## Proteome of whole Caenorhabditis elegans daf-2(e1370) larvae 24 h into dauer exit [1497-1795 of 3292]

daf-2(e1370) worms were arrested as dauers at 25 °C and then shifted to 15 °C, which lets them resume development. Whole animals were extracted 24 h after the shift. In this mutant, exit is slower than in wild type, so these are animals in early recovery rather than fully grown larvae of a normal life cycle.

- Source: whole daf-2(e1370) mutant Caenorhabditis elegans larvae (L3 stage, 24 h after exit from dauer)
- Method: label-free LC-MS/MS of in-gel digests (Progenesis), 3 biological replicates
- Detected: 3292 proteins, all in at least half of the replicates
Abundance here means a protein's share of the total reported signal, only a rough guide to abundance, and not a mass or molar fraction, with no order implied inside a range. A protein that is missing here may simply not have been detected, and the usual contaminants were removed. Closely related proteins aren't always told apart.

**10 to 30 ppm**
abts-1 (Anion exchange protein) [G5EC65]; acs-22 (Fatty Acid CoA Synthetase family) [A0A131MBB2]; agef-1 (Arf-1 Guanine nucleotide Exchange Factor homolog) [G5EFH7]; aipl-1 (AIP1 (Actin Interacting Protein 1) Like) [O17939]; akt-1 (Serine/threonine-protein kinase akt-1) [Q17941]; alg-2 (Protein argonaute) [Q86B39]; alh-10 (ALdehyde deHydrogenase) [Q18822]; aly-1 (Ref/ALY RNA export adaptor family) [Q17561]; aman-2 (Alpha-mannosidase) [Q2PJ74]; arl-1 (ADP-ribosylation factor-like protein 1) [Q20758]; arrd-25 (ARRestin Domain protein) [Q17624]; asp-8 (ASpartyl Protease) [O16338]; atp-6 (ATP synthase subunit a) [P24888]; B0024.11 (Putative pseudouridine synthase B0024.11) [Q17426]; B0035.13 (Fungal lipase-type domain-containing protein) [Q17437]; B0336.3 (C3H1-type domain-containing protein) [Q10954]; B0564.7 (RAP domain-containing protein) [Q17532]; baf-1 (Barrier-to-autointegration factor 1) [Q03565]; bca-1 (Beta carbonic anhydrase 1) [Q22460]; ben-1 (Tubulin beta chain) [Q18817]; bub-3 (Mitotic checkpoint protein bub-3) [Q9XWH0]; C01G10.9 (Methylthioribose-1-phosphate isomerase) [Q93169]; C02F5.3 (Uncharacterized GTP-binding protein C02F5.3) [P34280]; C12D12.1 (IgGFc_binding domain-containing protein) [H2KYQ2]; C16A3.6 (Protein MAK16 homolog) [Q18035]; C18A3.3 (Probable rRNA-processing protein EBP2 homolog) [Q09958]; C18B2.3 (Uncharacterized protein) [Q18074]; C18E9.2 (Translocation protein SEC62) [Q18093]; C25H3.7 (GST_C_6 domain-containing protein) [Q8MQC1].
C26B9.3 (Uncharacterized protein) [Q18200]; C28G1.5 (RING-type domain-containing protein) [A8WFJ8]; C29E4.12 (Protein FMC1 homolog) [Q8MNU8]; C29H12.2 (Sugar phosphate transporter domain-containing protein) [Q18315]; C30H6.7 (2-oxoacid dehydrogenase acyltransferase catalytic domain-containing protein) [O45279]; C33F10.14 (Protein HTATIP2) [Q5DX36]; C44B7.11 (Putative endoplasmic reticulum metallopeptidase 1-B) [Q18600]; C45G9.5 (Uncharacterized protein C45G9.5) [Q09278]; C49C3.4 (EGF-like domain-containing protein) [Q9XUF9]; C51E3.9 (Methyltransf_11 domain-containing protein) [Q8MQ99]; C53H9.2 (Uncharacterized protein) [W6RY49]; cah-3 (Putative carbonic anhydrase 3) [Q27504]; cal-5 (CALmodulin related genes) [Q18136]; ccg-1 (Conserved Cysteine/Glycine domain protein) [Q9NA39]; cco-1 (Cytochrome C Oxidase) [P90849]; cdd-1 (CytiDine Deaminase) [Q22922]; CELE_D2092.4 (Thioredoxin domain-containing protein) [P91194]; CELE_E04F6.9 (Periplasmic protein) [Q19064]; CELE_F07A11.5 (Ribokinase) [Q19133]; CELE_F08G12.2 (U5 small nuclear ribonucleoprotein 40 kDa protein) [Q19211]; CELE_F09E5.7 (PI31_Prot_N domain-containing protein) [Q19257]; CELE_F10A3.17 (DUF38 domain-containing protein) [A7LPJ5]; CELE_F20D1.3 (Protein Skeletor) [Q93535]; CELE_F20D1.9 (Mitochondrial glutamate carrier 1) [Q93540]; CELE_F20D6.11 (Rieske domain-containing protein) [Q19655]; CELE_F22B8.7 (MOSC domain-containing protein) [O45394]; CELE_F25H2.4 (MPN domain-containing protein) [Q93568]; CELE_F32A5.8 (DeHydrogenases, Short chain) [Q95QH4]; CELE_F33D4.6 (AECM cysteine-cradle domain-containing protein) [W6RRY4].
CELE_F35D11.4 (CYTH domain-containing protein) [Q20034]; CELE_F35G12.12 (26S proteasome non-ATPase regulatory subunit 5) [Q20058]; CELE_F37C4.6 (Pyridine nucleotide-disulfide oxidoreductase domain-containing protein 2) [O61196]; CELE_F46H5.7 (AMPK1_CBM domain-containing protein) [H2L048]; CELE_F47G9.1 (GOLD domain-containing protein) [Q20546]; CELE_F48C1.6 (OCIA domain-containing protein) [O01572]; CELE_F49C12.7 (CHK kinase-like domain-containing protein) [Q27GQ5]; CELE_F49D11.10 (WD_REPEATS_REGION domain-containing protein) [A7DT40]; CELE_F52A8.1 (Uncharacterized protein) [Q20637]; CELE_F54D5.3 (NIM-2 protein) [Q20769]; CELE_F54E2.1 (CUB_2 domain-containing protein) [Q9TXK1]; CELE_F55F8.2 (Uncharacterized protein) [Q86NC8]; CELE_F56B3.11 (Mitochondrial import inner membrane translocase subunit Tim21) [Q9TXR7]; CELE_F57C9.1 (pyridoxal kinase) [H1ZUV6]; CELE_F58A6.1 (Delta(3,5)-Delta(2,4)-dienoyl-CoA isomerase, mitochondrial) [Q20959]; CELE_F59A2.2 (Uncharacterized protein) [B6VQ41]; CELE_F59F4.1 (Acyl-coenzyme A oxidase) [Q93839]; CELE_H24K24.4 (tRNA (uracil(54)-C(5))-methyltransferase) [Q9N5L0]; CELE_H34C03.2 (Ubiquitin carboxyl-terminal hydrolase) [V6CJY2]; CELE_K12C11.1 (Xaa-Pro dipeptidase) [O44995]; CELE_M04F3.4 (EF-hand domain-containing protein) [Q95Y96]; CELE_R02F2.9 (Large ribosomal subunit protein mL62) [Q95QC2]; CELE_R07E4.3 (Cytochrome b-c1 complex subunit 8) [Q21817]; CELE_R09H10.5 (EGF-like domain-containing protein) [Q21884]; CELE_R186.3 (ADP-ribosylation factor-related protein 1) [Q22013]; CELE_T03F1.11 (EF-hand domain-containing protein) [P91423]; CELE_T03G6.1 (DUF7596 domain-containing protein) [Q22128]; CELE_T05H10.1 (Ubiquitin carboxyl-terminal hydrolase) [Q22240]; CELE_T12B3.3 (GP-PDE domain-containing protein) [Q9UAW8].
CELE_T12D8.10 (BolA family protein) [Q69ZI6]; CELE_T13C2.6 (EGF-like domain-containing protein) [H2KZX4]; CELE_W04C9.2 (MICOS complex subunit MIC13) [Q9TZE0]; CELE_W04C9.4 (Uncharacterized protein) [Q9TZE4]; CELE_W09C5.1 (Ribosome biogenesis protein NSA2 homolog) [G5EFH0]; CELE_Y37E3.11 (ethanolamine-phosphate cytidylyltransferase) [X5LPW7]; CELE_Y39B6A.30 (Protein-tyrosine-phosphatase) [Q8MYN1]; CELE_Y41D4A.4 (Transmembrane 9 superfamily member) [U4PBU4]; CELE_Y43F8C.7 (ER membrane protein complex subunit 10) [Q9XWP1]; CELE_Y44E3A.6 (FHA domain-containing protein) [Q8ITV6]; CELE_Y47G6A.18 (Golgi phosphoprotein 3 homolog sauron) [Q9N3S8]; CELE_Y49E10.18 (Fungal lipase-type domain-containing protein) [Q9XTU3]; CELE_Y53C12B.1 (U3 small nucleolar RNA-associated protein 13 C-terminal domain-containing protein) [O18215]; CELE_Y54E10A.6 (B3/B4 tRNA-binding domain-containing protein) [Q9N3F2]; CELE_Y56A3A.19 (Acyl carrier protein) [Q9U241]; CELE_Y69A2AR.16 (Exportin-4) [Q95XI7]; CELE_Y71H2AM.13 (Carboxylesterase type B domain-containing protein) [Q9BL43]; CELE_Y92H12A.5 (tRNA (32-2'-O)-methyltransferase regulator THADA) [Q2AAB7]; CELE_ZK742.4 (NADH:flavin oxidoreductase/NADH oxidase N-terminal domain-containing protein) [Q23091]; cfim-1 (Cleavage Factor IM (CFIm) homolog) [Q93716]; chtb-1 (Chitin binding domain (ChtBD2) containing chtb-1) [P34504]; clp-7 (CaLPain family) [Q9N4B1]; copz-1 (Probable coatomer subunit zeta) [O17901]; coq-3 (Ubiquinone biosynthesis O-methyltransferase, mitochondrial) [O18235]; cpi-1 (Cystatin cpi-1) [G5EDZ9]; cps-6 (Endonuclease G, mitochondrial) [Q95NM6]; cpt-1 (Carnitine Palmitoyl Transferase) [Q9U2F2]; csn-1 (COP9 signalosome complex subunit 1) [Q9GS00]; ctsa-3.1 (Serine carboxypeptidase ctsa-3.1) [P52716].
cuc-1 (CU (Copper) Chaperonin) [G5EE41]; cup-2 (Derlin-1) [Q93561]; cutc-1 (Copper homeostasis protein cutC homolog) [P34630]; cyp-25a2 (CYtochrome P450 family) [Q27476]; czw-1 (Centromere/kinetochore protein zw10 homolog) [Q19642]; dbn-1 (DreBriN 1/DreBriN-like (Where Drebrin is from Developmentally REgulated BRaIN protein) family homolog) [Q9XUT0]; ddb-1 (DNA damage-binding protein 1) [Q21554]; del-6 (DEgenerin Like) [Q8MPW0]; dhs-22 (DeHydrogenases, Short chain) [Q9XVS9]; dhs-30 (DeHydrogenases, Short chain) [Q65ZI3]; disl-2 (DIS3-like exonuclease 2) [Q09568]; djr-1.1 (Glutathione-independent glyoxalase DJR-1.1) [P90994]; dli-1 (Dynein Light Intermediate chain) [G5ECK7]; dnc-2 (Probable dynactin subunit 2) [Q09248]; dnj-2 (DnaJ homolog dnj-2) [Q17433]; dnj-20 (DnaJ homolog dnj-20) [Q8MPX3]; dnj-7 (DNaJ domain (Prokaryotic heat shock protein)) [P91189]; dpy-22 (Mediator of RNA polymerase II transcription subunit 12) [Q20497]; drr-2 (Dietary Restriction Response (WT but not eat-2 lifespan increased)) [O45781]; dss-1 (Probable 26S proteasome complex subunit dss-1) [Q95Y72]; dylt-1 (DYnein Light chain (Tctex type)) [Q19416]; eat-3 (Dynamin-like GTPase OPA1, mitochondrial) [Q18965]; ebp-2 (Microtubule End Binding Protein) [Q9XXA2]; eif-1.a (Eukaryotic Initiation Factor) [Q9TXU7]; elb-1 (ELongin B) [G5ECR7]; elo-3 (Putative fatty acid elongase 3) [P49191]; eps-8 (EPS (Human endocytosis) related) [A0A061ACM2]; F25B5.6 (Putative folylpolyglutamate synthase) [Q09509]; F36G3.2 (Uncharacterized protein F36G3.2) [Q09318].
F49C12.11 (Translation machinery-associated protein 7 homolog) [Q20588]; F55F8.3 (Periodic tryptophan protein 2 homolog) [P91341]; fahd-1 (Oxaloacetate tautomerase fahd-1, mitochondrial) [P34673]; far-6 (Fatty Acid/Retinol binding protein) [Q9XUB7]; fard-1 (Fatty Acyl-CoA ReDuctase) [Q9TZL9]; fars-2 (Mitochondrial phenylalanyl-tRNA synthetase) [G5ECI8]; fat-4 (Delta(5) fatty acid desaturase fat-4) [G5EG11]; fce-1 (CAAX prenyl protease 1 homolog) [Q9XVE5]; fntb-1 (FarNesylTransferase, Beta subunit) [Q19752]; gcp-2.1 (Glutamate carboxypeptidase 2 homolog) [G8JYE4]; gly-5 (Polypeptide N-acetylgalactosaminyltransferase 5) [Q95ZJ1]; gna-1 (Glucosamine 6-phosphate N-acetyltransferase) [Q17427]; golg-4 (GOLGi associated coiled-coil protein homolog) [G5EEK2]; gpc-2 (G Protein, Gamma subunit) [G5ECT6]; gsk-3 (Glycogen synthase kinase-3) [Q9U2Q9]; gst-12 (Glutathione S-Transferase) [Q93695]; gst-24 (Glutathione S-Transferase) [Q93694]; gsto-1 (Glutathione transferase omega-1) [P34345]; hex-1 (Beta-hexosaminidase A) [Q22492]; hex-2 (HEXosaminidase) [G5EFL1]; him-1 (Structural maintenance of chromosomes protein 1) [O01789]; hmgs-1 (Hydroxymethylglutaryl-CoA synthase) [P54871]; hoe-1 (Zinc phosphodiesterase ELAC protein 2 homolog) [O44476]; hum-1 (Heavy chain, Unconventional Myosin) [Q19901]; hum-8 (Heavy chain, Unconventional Myosin) [H2L0I7]; ife-3 (Eukaryotic translation initiation factor 4E-3) [O61955]; imb-2 (IMportin Beta family) [A0A131MBF9]; inx-13 (Innexin) [O44887]; ipp-5 (Probable type I inositol 1,4,5-trisphosphate 5-phosphatase) [Q17848].
istr-1 (Increased Sodium Tolerance Related) [G5ECX8]; itsn-1 (ITSN (Intersectin) family) [A0A0K3AS36]; K02F3.2 (Probable calcium-binding mitochondrial carrier K02F3.2) [Q21153]; kin-1 (cAMP-dependent protein kinase catalytic subunit) [P21137]; klo-1 (KLOtho (Mammalian aging-associated protein) homolog) [Q18758]; klp-12 (Kinesin-like protein klp-12) [G5EGS3]; lam-2 (Laminin-like protein lam-2) [Q18823]; lbp-1 (Fatty acid-binding protein homolog 1) [Q20223]; lec-8 (Probable galaptin lec-8) [Q09610]; let-60 (Ras protein let-60) [P22981]; lmtr-2 (Ragulator complex protein LAMTOR2 homolog) [Q9N2U6]; lpr-6 (LiPocalin-Related protein) [B6VQ73]; lron-7 (ELRR (Extracellular Leucine-Rich Repeat) ONly) [H2L0D5]; lsm-7 (LSM Sm-like protein) [Q23543]; mboa-6 (Lysophospholipid acyltransferase 5) [O01925]; mcm-7 (DNA helicase) [O16297]; metl-1 (tRNA (guanine-N(7)-)-methyltransferase) [Q23126]; mif-1 (MIF (Macrophage migration Inhibitory Factor) related) [Q9U228]; mlc-5 (Myosin-2 essential light chain) [Q9XVI9]; mrp-4 (Multidrug resistance-associated protein 1) [G5EFP3]; mrpl-1 (Mitochondrial Ribosomal Protein, Large) [Q7KPW7]; mrpl-24 (Large ribosomal subunit protein uL24m) [P91353]; mrpl-37 (Mitochondrial Ribosomal Protein, Large) [O18199]; mrps-10 (Small ribosomal subunit protein uS10m) [Q9XWV5]; mrps-14 (Small ribosomal subunit protein uS14m) [P49391]; mrps-16 (Small ribosomal subunit protein bS16m) [Q10129]; mrps-18b (Mitochondrial Ribosomal Protein, Small) [Q22470]; mrps-22 (Mitochondrial Ribosomal Protein, Small) [Q9U3Q0]; mrps-34 (Mitochondrial Ribosomal Protein, Small) [Q21601].
mrps-5 (Small ribosomal subunit protein uS5m) [Q93425]; mrps-6 (Mitochondrial Ribosomal Protein, Small) [O61791]; mrps-7 (Small ribosomal subunit protein uS7m) [Q95Q11]; mrps-9 (Small ribosomal subunit protein uS9m) [P34388]; msa-1 (Microfilaria Surface-Associated protein) [P91844]; ncx-2 (Na/Ca eXchangers) [H2KYP2]; ndus-8 (Probable NADH dehydrogenase [ubiquinone] iron-sulfur protein 8, mitochondrial) [Q22619]; nft-1 (Nitrilase and fragile histidine triad fusion protein NitFhit) [O76463]; npl-4.1/npl-4.2 (Nuclear protein localization protein 4 homolog 1) [H2KYU6]; npp-10 (Nuclear pore complex protein Nup98-Nup96) [G5EEH9]; npp-15 (Nuclear pore complex protein 15) [P34343]; nxf-1 (Nuclear eXport Factor) [B5BM32]; odr-4 (Odorant response abnormal protein 4) [Q8I7F8]; ost-1 (SPARC) [P34714]; otub-1 (Ubiquitin thioesterase otubain-like) [Q9XVR6]; perm-3 (PERMeable eggshell) [Q9N4N3]; pfd-1 (Probable prefoldin subunit 1) [Q17827]; pinn-1 (Peptidylprolyl isomerase) [Q9N492]; pmp-2 (Peroxisomal Membrane Protein related) [Q18598]; pph-4.1 (Serine/threonine-protein phosphatase 4 catalytic subunit 1) [Q9XW79]; ppw-1 (Piwi-like protein) [H2KYV9]; ppw-2 (Piwi-like protein) [Q9N585]; pqn-87 (Prion-like-(Q/N-rich)-domain-bearing protein) [G2HK02]; prdh-1 (Proline dehydrogenase 1, mitochondrial) [O45228]; pro-3 (Protein SDA1 homolog) [Q9NEU2]; prp-21 (Pre-RNA processing 21) [G5ECL3]; prx-3 (PeRoXisome assembly factor) [Q18028]; pus-1 (tRNA pseudouridine synthase) [Q9XXN0]; pycr-4 (Putative pyrroline-5-carboxylate reductase 4) [Q20848].
qns-1 (Glutamine(Q)-dependent NAD(+) Synthase) [Q9XXK6]; rab-18 (Ras-related protein Rab-18) [Q8MXS1]; rab-8 (RAB family) [G5EFC1]; raga-1 (RAs-related GTP-binding protein A) [Q22743]; rnp-3 (RNP (RRM RNA binding domain) containing) [U4PBX2]; rpa-2 (Replication Protein A homolog) [Q95Y97]; rpb-5 (DNA-directed RNA polymerases I, II, and III subunit RPABC1) [Q9N5K2]; rpb-8 (Probable DNA-directed RNA polymerases I, II, and III subunit RPABC3) [Q19826]; rpl-11.1 (Large ribosomal subunit protein uL5A) [Q94300]; rpl-29 (Ribosomal Protein, Large subunit) [O45226]; rpoa-1 (DNA-directed RNA polymerase subunit) [G5ED21]; rrsr-1 (Ribosome biogenesis regulatory protein homolog) [Q9XVT0]; rsks-1 (Ribosomal protein S6 kinase beta) [Q9NAH6]; rsp-6 (Probable splicing factor, arginine/serine-rich 6) [Q18409]; rsu-1 (Ras SUppressor homolog) [Q09497]; sbds-1 (Ribosome maturation protein SBDS) [Q23202]; scm-1 (SCAMP (Synaptic vesicle protein) homolog) [G5EED5]; sec-22 (Yeast SEC homolog) [Q94241]; sel-1 (S5 DRBM domain-containing protein) [G5EFG0]; sfxn-1.5 (Sideroflexin) [Q22161]; skih-2 (SKI (Yeast SuperKIller) Helicase homolog) [Q19103]; snx-1 (Sorting NeXin) [Q9GYJ9]; snx-13 (Sorting NeXin) [A0A0K3AUG5]; snx-6 (Sorting NeXin) [D9PTP5]; sptl-3 (Serine palmitoyltransferase 3) [Q9XVI6]; sql-1 (Suppressor of gpa-3QL dye-filling defect) [D0Z5P0]; suox-1 (SUlfite OXidase) [Q9XTQ8]; sup-1 (Protein SUP-1) [Q9XWU2]; sup-26 (SUPpressor) [D5MCQ2].
sup-36 (SUPpressor) [Q94207]; sur-6 (Serine/threonine-protein phosphatase 2A regulatory subunit sur-6) [G5EDR3]; T03F6.3 (Glucosamine-6-phosphate deaminase) [Q9XVJ2]; tag-10 (DPPIV_N domain-containing protein) [A0A131MBC3]; tag-335 (Mannose-1-phosphate guanylyltransferase catalytic subunit beta) [A3QMC8]; tcer-1 (TransCription Elongation Regulator homolog) [Q95PX7]; timm-17B.1 (Probable mitochondrial import inner membrane translocase subunit tim-17B.1) [O44477]; timm-23 (Translocase, Inner Mitochondrial Membrane) [Q9XVQ2]; tin-10 (Mitochondrial import inner membrane translocase subunit Tim10) [Q9Y0V6]; tin-9.2 (Mitochondrial import inner membrane translocase subunit Tim10B) [Q9Y0V2]; tli-1 (ToLlIp homolog) [Q93565]; tni-4 (Troponin I 4) [O44572]; top-2 (DNA topoisomerase 2 top-2) [Q23670]; tps-1 (Alpha,alpha-trehalose-phosphate synthase [UDP-forming] 1) [Q7YZT6]; tram-1 (Translocating chain-associated membrane protein) [Q9U3P5]; ttr-45 (TransThyretin-Related family domain) [Q2EEM8]; ttr-47 (TransThyretin-Related family domain) [O61977]; ttr-51 (TransThyretin-Related family domain) [O62289]; ubc-14 (UBiquitin Conjugating enzyme) [Q9U1Q1]; ufd-1 (Ubiquitin fusion degradation protein 1 homolog) [Q19584]; ufl-1 (E3 UFM1-protein ligase 1 homolog) [Q17750]; ugt-23 (UDP-glucuronosyltransferase) [Q93242]; ugt-58 (Putative UDP-glucuronosyltransferase ugt-58) [Q20086]; ula-1 (NEDD8-activating enzyme E1 regulatory subunit) [Q18217]; unc-25 (Glutamic acid decarboxylase) [G5EDB7]; vha-1 (V-type proton ATPase 16 kDa proteolipid subunit c 1) [Q21898]; vps-4 (Related to yeast Vacuolar Protein Sorting factor) [Q9BL83]; W03F9.1 (Zinc finger protein ZPR1 homolog) [O16999]; wago-1 (Argonaute protein wago-1) [Q21770].
wdr-12 (Ribosome biogenesis protein WDR12 homolog) [P91343]; wdr-4 (tRNA (guanine-N(7)-)-methyltransferase non-catalytic subunit) [Q23232]; wrt-2 (WaRThog (Hedgehog-like family)) [Q20677]; Y47D3A.21 (Density-regulated protein homolog) [Q9NAH4]; Y92H12BL.1 (Threonylcarbamoyladenosine tRNA methylthiotransferase) [Q8MXQ7]; ykt-6 (YKT6 (Yeast v-SNARE) homolog) [Q9TXZ9]; zig-11 (2 (Zwei) IG domain protein) [Q9BPN5]; ZK1098.4 (Translation initiation factor eIF2B subunit alpha) [P34604]; ZK512.2 (Probable ATP-dependent RNA helicase DDX55 homolog) [P34640].